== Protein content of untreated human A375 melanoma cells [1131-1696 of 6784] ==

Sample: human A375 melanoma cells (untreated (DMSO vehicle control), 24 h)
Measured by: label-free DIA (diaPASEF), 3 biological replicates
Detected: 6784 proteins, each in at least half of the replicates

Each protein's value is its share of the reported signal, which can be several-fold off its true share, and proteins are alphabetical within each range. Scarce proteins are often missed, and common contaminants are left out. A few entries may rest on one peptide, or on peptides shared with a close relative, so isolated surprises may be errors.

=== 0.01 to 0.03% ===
AARS1 (Alanine--tRNA ligase, cytoplasmic); ABCC10 (ATP-binding cassette sub-family C member 10); ABCF1 (ATP-binding cassette sub-family F member 1); ABCF2 (ATP-binding cassette sub-family F member 2); ACLY (ATP-citrate synthase); ACO1 (Cytoplasmic aconitate hydratase); ACOT13 (Acyl-coenzyme A thioesterase 13); ACSL3 (Fatty acid CoA ligase Acsl3); ACSL4 (Long-chain-fatty-acid--CoA ligase 4); ACTR3 (Actin-related protein 3); ADAR (Double-stranded RNA-specific adenosine deaminase).
ADGRE5 (Adhesion G protein-coupled receptor E5); ADH5 (Alcohol dehydrogenase class-3); AFG3L2 (Mitochondrial inner membrane m-AAA protease component AFG3L2); AGFG1 (Arf-GAP domain and FG repeat-containing protein 1); AGTPBP1 (Cytosolic carboxypeptidase 1); AIFM1 (Apoptosis-inducing factor 1, mitochondrial); AIMP2 (Aminoacyl tRNA synthase complex-interacting multifunctional protein 2); AKR7A2 (Aflatoxin B1 aldehyde reductase member 2); AKT2 (RAC-beta serine/threonine-protein kinase); ALCAM (CD166 antigen); ALDH18A1 (Delta-1-pyrroline-5-carboxylate synthase).
ALDH9A1 (4-trimethylaminobutyraldehyde dehydrogenase); ANXA11 (Annexin A11); ANXA13 (Annexin A13); AP2M1 (AP-2 complex subunit mu); APMAP (Adipocyte plasma membrane-associated protein); APOOL (MICOS complex subunit MIC27); ARFGAP1 (ADP-ribosylation factor GTPase-activating protein 1); ARHGEF25 (Rho guanine nucleotide exchange factor 25); ARL1 (ADP-ribosylation factor-like protein 1); ARPC3 (Actin-related protein 2/3 complex subunit 3); ASH1L (Histone-lysine N-methyltransferase ASH1L).
ASPSCR1 (Tether containing UBX domain for GLUT4); ATIC (Bifunctional purine biosynthesis protein ATIC); ATP5F1C (ATP synthase F(1) complex subunit gamma, mitochondrial); ATP5ME (ATP synthase F(0) complex subunit e, mitochondrial); ATP5MJ (ATP synthase F(0) complex subunit j, mitochondrial); ATP5PO (ATP synthase peripheral stalk subunit OSCP, mitochondrial); ATXN2 (Ataxin-2); BACC1 (BPTF-associated chromatin complex component 1); BAG6 (Large proline-rich protein BAG6); BANF1 (Barrier-to-autointegration factor); BANP (Protein BANP).
BAZ1B (Tyrosine-protein kinase BAZ1B); BCAS2 (Pre-mRNA-splicing factor SPF27); BCCIP (BRCA2 and CDKN1A-interacting protein); BOD1L1 (Biorientation of chromosomes in cell division protein 1-like 1); BRK1 (Protein BRICK1); BROX (BRO1 domain-containing protein BROX); BTF3L4 (Transcription factor BTF3 homolog 4); BUD13 (BUD13 homolog); BYSL (Bystin); C15orf40 (UPF0235 protein C15orf40); C19orf25 (UPF0449 protein C19orf25).
C1orf174 (UPF0688 protein C1orf174); CAAP1 (Caspase activity and apoptosis inhibitor 1); CAB39 (Calcium-binding protein 39); CAD (Multifunctional protein CAD); CAMLG (Guided entry of tail-anchored proteins factor CAMLG); CARM1 (Histone-arginine methyltransferase CARM1); CBFB (Core-binding factor subunit beta); CCAR1 (Cell division cycle and apoptosis regulator protein 1); CCDC12 (Coiled-coil domain-containing protein 12); CCDC186 (Coiled-coil domain-containing protein 186); CCDC43 (Coiled-coil domain-containing protein 43).
CCDC86 (Coiled-coil domain-containing protein 86); CCDC9 (Coiled-coil domain-containing protein 9); CD55 (Complement decay-accelerating factor); CD58 (Lymphocyte function-associated antigen 3); CDC34 (Ubiquitin-conjugating enzyme E2 R1); CDC42BPA (Serine/threonine-protein kinase MRCK alpha); CDH2 (Cadherin-2); CDK11B (Cyclin-dependent kinase 11B); CDKN2AIPNL (CDKN2AIP N-terminal-like protein); CEMIP2 (Cell surface hyaluronidase CEMIP2); CENPE (Centromere-associated protein E).
CEP170 (Centrosomal protein of 170 kDa); CHAMP1 (Chromosome alignment-maintaining phosphoprotein 1); CHERP (Calcium homeostasis endoplasmic reticulum protein); CHMP2A (Charged multivesicular body protein 2a); CHMP4A (Charged multivesicular body protein 4a); CIT (Citron Rho-interacting kinase); CKAP4 (Cytoskeleton-associated protein 4); CLPX (ATP-dependent clpX-like chaperone, mitochondrial); CMC1 (COX assembly mitochondrial protein homolog); CNKSR2 (Connector enhancer of kinase suppressor of ras 2); CNP (2',3'-cyclic-nucleotide 3'-phosphodiesterase).
CNPY4 (Protein canopy homolog 4); COA7 (Cytochrome c oxidase assembly factor 7); COASY (Bifunctional coenzyme A synthase); COL4A2 (Collagen alpha-2(IV) chain); COLGALT1 (Procollagen galactosyltransferase 1); COPG1 (Coatomer subunit gamma-1); COPG2 (Coatomer subunit gamma-2); COPRS (Coordinator of PRMT5 and differentiation stimulator); CORO1A (Coronin-1A); COX7A2 (Cytochrome c oxidase subunit 7A2, mitochondrial); CPNE1 (Copine-1).
CPSF7 (Cleavage and polyadenylation specificity factor subunit 7); CRTC1 (CREB-regulated transcription coactivator 1); CRYBG3 (Very large A-kinase anchor protein); CSDE1 (Cold shock domain-containing protein E1); CSNK1A1 (Casein kinase I isoform alpha); CSNK2A1 (Casein kinase II subunit alpha); CSNK2B (Casein kinase II subunit beta); CSRP2 (Cysteine and glycine-rich protein 2); CSTF3 (Cleavage stimulation factor subunit 3); CTNNA1 (Catenin alpha-1); CTNND1 (Catenin delta-1).
CTSA (Lysosomal protective protein); CTSB (Cathepsin B); CTSL (Procathepsin L); CTSZ (Cathepsin Z); CUSTOS (Protein CUSTOS); CUX1 (Homeobox protein cut-like 1); CWC27 (Spliceosome-associated protein CWC27 homolog); DAD1 (Dolichyl-diphosphooligosaccharide--protein glycosyltransferase subunit DAD1); DAG1 (Dystroglycan 1); DARS2 (Aspartate--tRNA ligase, mitochondrial); DDX23 (Probable ATP-dependent RNA helicase DDX23).
DDX39A (ATP-dependent RNA helicase DDX39A); DDX42 (ATP-dependent RNA helicase DDX42); DDX46 (Probable ATP-dependent RNA helicase DDX46); DDX47 (Probable ATP-dependent RNA helicase DDX47); DENR (Density-regulated protein); DHFR (Dihydrofolate reductase); DKC1 (H/ACA ribonucleoprotein complex subunit DKC1); DLGAP4 (Disks large-associated protein 4); DNAAF5 (Dynein axonemal assembly factor 5); DNAJA3 (DnaJ homolog subfamily A member 3, mitochondrial); DNAJB11 (DnaJ homolog subfamily B member 11).
DNAJC13 (DnaJ homolog subfamily C member 13); DNAJC17 (DnaJ homolog subfamily C member 17); DNAJC2 (DnaJ homolog subfamily C member 2); DNM2 (Dynamin-2); DNMT1 (DNA (cytosine-5)-methyltransferase 1); DOHH (Deoxyhypusine hydroxylase); DPYSL2 (Dihydropyrimidinase-related protein 2); DRAP1 (Dr1-associated corepressor); DRG1 (Developmentally-regulated GTP-binding protein 1); DTYMK (Thymidylate kinase); DYNC1H1 (Cytoplasmic dynein 1 heavy chain 1).
EGLN1 (Egl nine homolog 1); EHD4 (EH domain-containing protein 4); EIF1AD (Probable RNA-binding protein EIF1AD); EIF2A (Eukaryotic translation initiation factor 2A); EIF2S3 (Eukaryotic translation initiation factor 2 subunit 3); EIF3D (Eukaryotic translation initiation factor 3 subunit D); EIF3H (Eukaryotic translation initiation factor 3 subunit H); EIF3L (Eukaryotic translation initiation factor 3 subunit L); EIF3M (Eukaryotic translation initiation factor 3 subunit M); EIF4A3 (Eukaryotic initiation factor 4A-III); EIF4E (Eukaryotic translation initiation factor 4E).
EIF4EBP1 (Eukaryotic translation initiation factor 4E-binding protein 1); EIF5B (Eukaryotic translation initiation factor 5B); ELAC2 (Zinc phosphodiesterase ELAC protein 2); ELOC (Elongin-C); EMD (Emerin); EME1 (Structure-specific endonuclease subunit EME1); ENO3 (Beta-enolase); ENTR1 (Endosome-associated-trafficking regulator 1); EPB41L2 (Band 4.1-like protein 2); EPHX2 (Bifunctional epoxide hydrolase 2); EPN1 (Epsin-1).
EPS15L1 (Epidermal growth factor receptor substrate 15-like 1); ERO1A (ERO1-like protein alpha); ERP44 (Endoplasmic reticulum resident protein 44); ESF1 (ESF1 homolog); FAF2 (FAS-associated factor 2); FAHD2A (Oxaloacetate tautomerase FAHD2A, mitochondrial); FAM3C (Protein FAM3C); FANCI (Fanconi anemia group I protein); FKBP11 (Peptidyl-prolyl cis-trans isomerase FKBP11); FKBP14 (Peptidyl-prolyl cis-trans isomerase FKBP14); FKBP9 (Peptidyl-prolyl cis-trans isomerase FKBP9).
FLYWCH2 (FLYWCH family member 2); FMR1 (Fragile X messenger ribonucleoprotein 1); FOXC2 (Forkhead box protein C2); FTH1 (Ferritin heavy chain); G6PD (Glucose-6-phosphate 1-dehydrogenase); GALNT7 (N-acetylgalactosaminyltransferase 7); GART (Trifunctional purine biosynthetic protein adenosine-3); GATA4 (Transcription factor GATA-4); GATAD2A (Transcriptional repressor p66-alpha); GCFC2 (Intron Large complex component GCFC2); GDI1 (Rab GDP dissociation inhibitor alpha).
GEMIN4 (Gem-associated protein 4); GGCT (Gamma-glutamylcyclotransferase); GIGYF1 (GRB10-interacting GYF protein 1); GIGYF2 (GRB10-interacting GYF protein 2); GLG1 (Golgi apparatus protein 1); GLRX (Glutaredoxin-1); GLUD1 (Glutamate dehydrogenase 1, mitochondrial); GNAI2 (Guanine nucleotide-binding protein G(i) subunit alpha-2); GNAI3 (Guanine nucleotide-binding protein G(i) subunit alpha-3); GNE (Bifunctional UDP-N-acetylglucosamine 2-epimerase/N-acetylmannosamine kinase); GNG2 (Guanine nucleotide-binding protein G(I)/G(S)/G(O) subunit gamma-2).
GNPDA1 (Glucosamine-6-phosphate deaminase 1); GOLGA1 (Golgin subfamily A member 1); GOLGA4 (Golgin subfamily A member 4); GOLGA5 (Golgin subfamily A member 5); GPALPP1 (GPALPP motifs-containing protein 1); GPKOW (G-patch domain and KOW motifs-containing protein); GPX1 (Glutathione peroxidase 1); GRB2 (Growth factor receptor-bound protein 2); GRSF1 (G-rich sequence factor 1); GSE1 (Genetic suppressor element 1); HADH (Hydroxyacyl-coenzyme A dehydrogenase, mitochondrial).
HADHA (Trifunctional enzyme subunit alpha, mitochondrial); HDAC2 (Histone deacetylase 2); HEATR1 (HEAT repeat-containing protein 1); HGH1 (Protein HGH1 homolog); HGS (Hepatocyte growth factor-regulated tyrosine kinase substrate); HLA-A (HLA class I histocompatibility antigen, A alpha chain); HLA-DPB1 (HLA class II histocompatibility antigen, DP beta 1 chain); HMGCL (Hydroxymethylglutaryl-CoA lyase, mitochondrial); HOMER1 (Homer protein homolog 1); HSD17B10 (3-hydroxyacyl-CoA dehydrogenase type-2); HSPA13 (Heat shock 70 kDa protein 13).
HSPBP1 (Hsp70-binding protein 1); HTATSF1 (17S U2 SnRNP complex component HTATSF1); IARS1 (Isoleucine--tRNA ligase, cytoplasmic); IDE (Insulin-degrading enzyme); IDH1 (Isocitrate dehydrogenase [NADP] cytoplasmic); IDS (Iduronate 2-sulfatase); IFI16 (Gamma-interferon-inducible protein 16); IFIT3 (Interferon-induced protein with tetratricopeptide repeats 3); IGF2BP1 (Insulin-like growth factor 2 mRNA-binding protein 1); IMMT (MICOS complex subunit MIC60); INCENP (Inner centromere protein).
INTS7 (Integrator complex subunit 7); IPO7 (Importin-7); IRF2BP2 (Interferon regulatory factor 2-binding protein 2); IRF2BPL (Probable E3 ubiquitin-protein ligase IRF2BPL); ITGA3 (Integrin alpha-3); ITM2B (Integral membrane protein 2B); IVD (Isovaleryl-CoA dehydrogenase, mitochondrial); JMJD6 (Bifunctional arginine demethylase and lysyl-hydroxylase JMJD6); JTB (Protein JTB); JUNB (Transcription factor JunB); JUND (Transcription factor JunD).
KDM5C (Lysine-specific demethylase 5C); KGD4 (Alpha-ketoglutarate dehydrogenase component 4); KHDRBS3 (KH domain-containing, RNA-binding, signal transduction-associated protein 3); KIF23 (Kinesin-like protein KIF23); KRR1 (KRR1 small subunit processome component homolog); KRT18 (Keratin, type I cytoskeletal 18); KTN1 (Kinectin); KYNU (Kynureninase); L1RE1 (LINE-1 retrotransposable element ORF1 protein); LAMTOR5 (Ragulator complex protein LAMTOR5); LAP3 (Cytosol aminopeptidase).
LARP4B (La-related protein 4B); LARS1 (Leucine--tRNA ligase, cytoplasmic); LDLR (Low-density lipoprotein receptor); LDLRAP1 (Low density lipoprotein receptor adapter protein 1); LETM1 (Mitochondrial proton/calcium exchanger protein); LNPEP (Leucyl-cystinyl aminopeptidase); LRRFIP2 (Leucine-rich repeat flightless-interacting protein 2); LSM14B (Protein LSM14 homolog B); LSM8 (U6 snRNA-associated Sm-like protein LSm8); LYRM7 (Complex III assembly factor LYRM7); MACO1 (Macoilin).
MAP7D1 (MAP7 domain-containing protein 1); MAT2B (Methionine adenosyltransferase 2 subunit beta); MBD3 (Methyl-CpG-binding domain protein 3); MCM3 (DNA replication licensing factor MCM3); MCM6 (DNA replication licensing factor MCM6); ME2 (NAD-dependent malic enzyme, mitochondrial); MESD (LRP chaperone MESD); MIPEP (Mitochondrial intermediate peptidase); MLF2 (Myeloid leukemia factor 2); MLLT1 (Protein ENL); MLLT11 (Protein AF1q).
MORF4L2 (Mortality factor 4-like protein 2); MPDU1 (Mannose-P-dolichol utilization defect 1 protein); MPRIP (Myosin phosphatase Rho-interacting protein); MRFAP1 (MORF4 family-associated protein 1); MRGBP (MRG/MORF4L-binding protein); MRPL14 (Large ribosomal subunit protein uL14m); MRPL17 (Large ribosomal subunit protein bL17m); MRPL24 (Large ribosomal subunit protein uL24m); MRPL41 (Large ribosomal subunit protein mL41); MRPL43 (Large ribosomal subunit protein mL43); MRPL53 (Large ribosomal subunit protein mL53).
MRPS22 (Small ribosomal subunit protein mS22); MRPS25 (Small ribosomal subunit protein mS25); MRPS28 (Small ribosomal subunit protein bS1m); MRPS31 (Small ribosomal subunit protein mS31); MRPS33 (Small ribosomal subunit protein mS33); MRPS7 (Small ribosomal subunit protein uS7m); MRRF (Ribosome-recycling factor, mitochondrial); MSH2 (DNA mismatch repair protein Msh2); MTA2 (Metastasis-associated protein MTA2); MTAP (S-methyl-5'-thioadenosine phosphorylase); MTCL1 (Microtubule cross-linking factor 1).
MVB12A (Multivesicular body subunit 12A); MYBBP1A (Myb-binding protein 1A); MYEF2 (Myelin expression factor 2); MYH9 (Myosin-9); MYLK (Myosin light chain kinase, smooth muscle); MYO9A (Unconventional myosin-IXa); NAA50 (N-alpha-acetyltransferase 50); NAB2 (NGFI-A-binding protein 2); NACAD (NAC-alpha domain-containing protein 1); NAPG (Gamma-soluble NSF attachment protein); NCBP1 (Nuclear cap-binding protein subunit 1).
NCOR1 (Nuclear receptor corepressor 1); NDE1 (Nuclear distribution protein nudE homolog 1); NDRG3 (Protein NDRG3); NDUFA10 (NADH dehydrogenase [ubiquinone] 1 alpha subcomplex subunit 10, mitochondrial); NDUFA4 (Cytochrome c oxidase subunit NDUFA4); NDUFA5 (NADH dehydrogenase [ubiquinone] 1 alpha subcomplex subunit 5); NDUFA8 (NADH dehydrogenase [ubiquinone] 1 alpha subcomplex subunit 8); NDUFB4 (NADH dehydrogenase [ubiquinone] 1 beta subcomplex subunit 4); NDUFS8 (NADH dehydrogenase [ubiquinone] iron-sulfur protein 8, mitochondrial); NECAP1 (Adaptin ear-binding coat-associated protein 1); NELFE (Negative elongation factor E).
NGDN (Neuroguidin); NHERF2 (Na(+)/H(+) exchange regulatory cofactor NHE-RF2); NHLRC2 (NHL repeat-containing protein 2); NIBAN2 (Protein Niban 2); NKAP (NF-kappa-B-activating protein); NMT1 (Glycylpeptide N-tetradecanoyltransferase 1); NOL12 (Nucleolar protein 12); NOP53 (Ribosome biogenesis protein NOP53); NOSIP (Nitric oxide synthase-interacting protein); NQO1 (NAD(P)H dehydrogenase [quinone] 1); NRDC (Nardilysin).
NSA2 (Ribosome biogenesis protein NSA2 homolog); NSUN2 (RNA cytosine C(5)-methyltransferase NSUN2); NUCKS1 (Nuclear ubiquitous casein and cyclin-dependent kinase substrate 1); NUDCD2 (NudC domain-containing protein 2); NUDT5 (ADP-sugar pyrophosphatase); NUP133 (Nuclear pore complex protein Nup133); NUP153 (Nuclear pore complex protein Nup153); NUP58 (Nucleoporin p58/p45); NUP62 (Nuclear pore glycoprotein p62); NUSAP1 (Nucleolar and spindle-associated protein 1); OCIAD1 (OCIA domain-containing protein 1).
OGDH (2-oxoglutarate dehydrogenase complex component E1); OGFR (Opioid growth factor receptor); OSTF1 (Osteoclast-stimulating factor 1); OXSR1 (Serine/threonine-protein kinase OSR1); PACSIN3 (Protein kinase C and casein kinase substrate in neurons protein 3); PAK2 (Serine/threonine-protein kinase PAK 2); PCNX1 (Pecanex-like protein 1); PDCD11 (Protein RRP5 homolog); PDHA1 (Pyruvate dehydrogenase E1 component subunit alpha, somatic form, mitochondrial); PDHB (Pyruvate dehydrogenase E1 component subunit beta, mitochondrial); PDXDC1 (Pyridoxal-dependent decarboxylase domain-containing protein 1).
PES1 (Pescadillo homolog); PEX14 (Peroxisomal membrane protein PEX14); PFAS (Phosphoribosylformylglycinamidine synthase); PFKP (ATP-dependent 6-phosphofructokinase, platelet type); PGM2 (Phosphopentomutase); PIH1D1 (PIH1 domain-containing protein 1); PIN1 (Peptidyl-prolyl cis-trans isomerase NIMA-interacting 1); PLAA (Phospholipase A-2-activating protein); PLEKHA7 (Pleckstrin homology domain-containing family A member 7); PLIN3 (Perilipin-3); PLPPR4 (Phospholipid phosphatase-related protein type 4).
PMM2 (Phosphomannomutase 2); POLD1 (DNA polymerase delta catalytic subunit); POLDIP3 (Polymerase delta-interacting protein 3); POLR1A (DNA-directed RNA polymerase I subunit RPA1); POP1 (Ribonucleases P/MRP protein subunit POP1); PPFIA3 (Liprin-alpha-3); PPHLN1 (Periphilin-1); PPID (Peptidyl-prolyl cis-trans isomerase D); PPIF (Peptidyl-prolyl cis-trans isomerase F, mitochondrial); PPME1 (Protein phosphatase methylesterase 1); PPP1R11 (E3 ubiquitin-protein ligase PPP1R11).
PPP1R9B (Neurabin-2); PPP3R1 (Calcineurin subunit B type 1); PPP4R2 (Serine/threonine-protein phosphatase 4 regulatory subunit 2); PRAF2 (PRA1 family protein 2); PRDM10 (PR domain zinc finger protein 10); PRDX4 (Peroxiredoxin-4); PRKAG1 (5'-AMP-activated protein kinase subunit gamma-1); PRPF3 (U4/U6 small nuclear ribonucleoprotein Prp3); PRPF38A (Pre-mRNA-splicing factor 38A); PRPF8 (Pre-mRNA-processing-splicing factor 8); PRRC2B (Protein PRRC2B).
PRRX1 (Paired mesoderm homeobox protein 1); PSMA2 (Proteasome subunit alpha type-2); PSMA3 (Proteasome subunit alpha type-3); PSMB5 (Proteasome subunit beta type-5); PSMB6 (Proteasome subunit beta type-6); PSMC5 (26S proteasome regulatory subunit 8); PSMC6 (26S proteasome regulatory subunit 10B); PSMD13 (26S proteasome non-ATPase regulatory subunit 13); PSMD3 (26S proteasome non-ATPase regulatory subunit 3); PSMD7 (26S proteasome non-ATPase regulatory subunit 7); PSMF1 (Proteasome inhibitor PI31 subunit).
PTGFRN (Prostaglandin F2 receptor negative regulator); PTPRJ (Receptor-type tyrosine-protein phosphatase eta); PTRHD1 (Putative peptidyl-tRNA hydrolase PTRHD1); PUM3 (Pumilio homolog 3); PXDN (Peroxidasin homolog); QARS1 (Glutamine--tRNA ligase); QDPR (Dihydropteridine reductase); RAB1A (Ras-related protein Rab-1A); RAB21 (Ras-related protein Rab-21); RACGAP1 (Rac GTPase-activating protein 1); RAE1 (mRNA export factor RAE1).
RAI14 (Ankycorbin); RALY (RNA-binding protein Raly); RALYL (RNA-binding Raly-like protein); RANBP3 (Ran-binding protein 3); RANGAP1 (Ran GTPase-activating protein 1); RAVER1 (Ribonucleoprotein PTB-binding 1); RBBP4 (Histone-binding protein RBBP4); RBBP6 (E3 ubiquitin-protein ligase RBBP6); RBM12 (RNA-binding protein 12); RBM26 (RNA-binding protein 26); RBM27 (RNA-binding protein 27).
RBM33 (RNA-binding protein 33); RBMX (RNA-binding motif protein, X chromosome); RBPMS (RNA-binding protein with multiple splicing); RCN2 (Reticulocalbin-2); RDX (Radixin); RECQL (ATP-dependent DNA helicase Q1); REEP5 (Receptor expression-enhancing protein 5); REXO2 (Oligoribonuclease, mitochondrial); RFC4 (Replication factor C subunit 4); RGS10 (Regulator of G-protein signaling 10); RNASEH2C (Ribonuclease H2 subunit C).
RNF113A (E3 ubiquitin-protein ligase RNF113A); RNF126 (E3 ubiquitin-protein ligase RNF126); RNF220 (E3 ubiquitin-protein ligase RNF220); RNMT (mRNA cap guanine-N(7) methyltransferase); RNPEP (Aminopeptidase B); RPN2 (Dolichyl-diphosphooligosaccharide--protein glycosyltransferase subunit 2); RPS5 (Small ribosomal subunit protein uS7); RRM2 (Ribonucleoside-diphosphate reductase subunit M2); RRP12 (RRP12-like protein); RRP1B (Ribosomal RNA processing protein 1 homolog B); RRP36 (Ribosomal RNA processing protein 36 homolog).
RTF2 (Replication termination factor 2); RWDD1 (RWD domain-containing protein 1); SAE1 (SUMO-activating enzyme subunit 1); SAP30BP (SAP30-binding protein); SAR1A (Small COPII coat GTPase SAR1A); SCAF1 (Splicing factor, arginine/serine-rich 19); SCAF11 (Protein SCAF11); SCCPDH (Saccharopine dehydrogenase-like oxidoreductase); SCRN1 (Secernin-1); SDAD1 (Protein SDA1 homolog); SDE2 (Splicing regulator SDE2).
SEC16A (Protein transport protein Sec16A); SEC23B (Protein transport protein Sec23B); SEC24C (Protein transport protein Sec24C); SEC61B (Protein transport protein Sec61 subunit beta); SEPTIN2 (Septin-2); SERPINB6 (Serpin B6); SERPINH1 (Serpin H1); SETD2 (Histone-lysine N-methyltransferase SETD2); SFXN1 (Sideroflexin-1); SH3BGRL (Adapter SH3BGRL); SHROOM2 (Protein Shroom2).
SIN3A (Paired amphipathic helix protein Sin3a); SLC1A5 (Neutral amino acid transporter B(0)); SLC25A12 (Electrogenic aspartate/glutamate antiporter SLC25A12, mitochondrial); SLC26A2 (Sulfate transporter); SLC4A1AP (Kanadaptin); SLTM (SAFB-like transcription modulator); SNAP29 (Synaptosomal-associated protein 29); SNAPIN (SNARE-associated protein Snapin); SNRNP200 (U5 small nuclear ribonucleoprotein 200 kDa helicase); SNX1 (Sorting nexin-1); SOX9 (Transcription factor SOX-9).
SPCS3 (Signal peptidase complex subunit 3); SPEN (Msx2-interacting protein); SPICE1 (Spindle and centriole-associated protein 1); SRRT (Serrate RNA effector molecule homolog); SRXN1 (Sulfiredoxin-1); STOM (Stomatin); STT3A (Dolichyl-diphosphooligosaccharide--protein glycosyltransferase subunit STT3A); STX16 (Syntaxin-16); SUCLG1 (Succinate--CoA ligase [ADP/GDP-forming] subunit alpha, mitochondrial); SUGP1 (SURP and G-patch domain-containing protein 1); SUGT1 (Protein SGT1 homolog).
SUPT16H (FACT complex subunit SPT16); SURF4 (Surfeit locus protein 4); SUZ12 (Polycomb protein SUZ12); SVBP (Small vasohibin-binding protein); SYAP1 (Synapse-associated protein 1); SYPL1 (Synaptophysin-like protein 1); TAF15 (TATA-binding protein-associated factor 2N); TAF7 (Transcription initiation factor TFIID subunit 7); TARDBP (TAR DNA-binding protein 43); TBL3 (Transducin beta-like protein 3); TFB2M (Dimethyladenosine transferase 2, mitochondrial).
TGOLN2 (Trans-Golgi network integral membrane protein 2); THSD7B (Thrombospondin type-1 domain-containing protein 7B); TIPIN (TIMELESS-interacting protein); TMED10 (Transmembrane emp24 domain-containing protein 10); TMEM181 (Transmembrane protein 181); TMEM43 (Transmembrane protein 43); TMEM59 (Transmembrane protein 59); TMX1 (Thioredoxin-related transmembrane protein 1); TNPO1 (Transportin-1); TOMM40 (Mitochondrial import receptor subunit TOM40 homolog); TOMM6 (Mitochondrial import receptor subunit TOM6 homolog).
TOMM70 (Mitochondrial import receptor subunit TOM70); TOP2A (DNA topoisomerase 2-alpha); TOR1AIP1 (Torsin-1A-interacting protein 1); TOR1AIP2 (Torsin-1A-interacting protein 2); TOX4 (TOX high mobility group box family member 4); TPD52L1 (Tumor protein D53); TPP2 (Tripeptidyl-peptidase 2); TPR (Nucleoprotein TPR); TPX2 (Targeting protein for Xklp2); TRAP1 (Heat shock protein 75 kDa, mitochondrial); TRIP13 (Pachytene checkpoint protein 2 homolog).
TRUB1 (Pseudouridylate synthase TRUB1); TSHZ2 (Teashirt homolog 2); TSR1 (Pre-rRNA-processing protein TSR1 homolog); TSSC4 (U5 small nuclear ribonucleoprotein TSSC4); TUBB3 (Tubulin beta-3 chain); UAP1 (UDP-N-acetylhexosamine pyrophosphorylase); UBA2 (SUMO-activating enzyme subunit 2); UBA6 (Ubiquitin-like modifier-activating enzyme 6); UBAP1 (Ubiquitin-associated protein 1); UBAP2 (Ubiquitin-associated protein 2); UBE2A (Ubiquitin-conjugating enzyme E2 A).
UBE2E1 (Ubiquitin-conjugating enzyme E2 E1); UBE4B (Ubiquitin conjugation factor E4 B); UBL4A (Ubiquitin-like protein 4A); UBQLN4 (Ubiquilin-4); UCHL3 (Ubiquitin carboxyl-terminal hydrolase isozyme L3); UFD1 (Ubiquitin recognition factor in ER-associated degradation protein 1); UPF3B (Regulator of nonsense transcripts 3B); UQCC2 (Ubiquinol-cytochrome c reductase complex assembly factor 2); USF1 (Upstream stimulatory factor 1); USF2 (Upstream stimulatory factor 2); USP10 (Ubiquitin carboxyl-terminal hydrolase 10).
VAPA (Vesicle-associated membrane protein-associated protein A); VARS1 (Valine--tRNA ligase); VCL (Vinculin); VDAC3 (Non-selective voltage-gated ion channel VDAC3); VMA21 (Vacuolar ATPase assembly integral membrane protein VMA21); VPS4A (Vacuolar protein sorting-associated protein 4A); VPS72 (Vacuolar protein sorting-associated protein 72 homolog); WARS1 (Tryptophan--tRNA ligase, cytoplasmic); WASL (Actin nucleation-promoting factor WASL); WBP2 (WW domain-binding protein 2); WDR43 (WD repeat-containing protein 43).
WIPF1 (WAS/WASL-interacting protein family member 1); WNK1 (Serine/threonine-protein kinase WNK1); WTAP (Pre-mRNA-splicing regulator WTAP); XPO1 (Exportin-1); XRCC1 (DNA repair protein XRCC1); XRN1 (5'-3' exoribonuclease 1); YARS1 (Tyrosine--tRNA ligase, cytoplasmic); YKT6 (Synaptobrevin homolog YKT6); YY1 (Transcriptional repressor protein YY1); ZCCHC8 (Zinc finger CCHC domain-containing protein 8); ZCCHC9 (Zinc finger CCHC domain-containing protein 9).
ZFP36L2 (mRNA decay activator protein ZFP36L2); ZGPAT (Zinc finger CCCH-type with G patch domain-containing protein); ZNF3 (Zinc finger protein 3); ZNF593 (Zinc finger protein 593); ZXDC (Zinc finger protein ZXDC).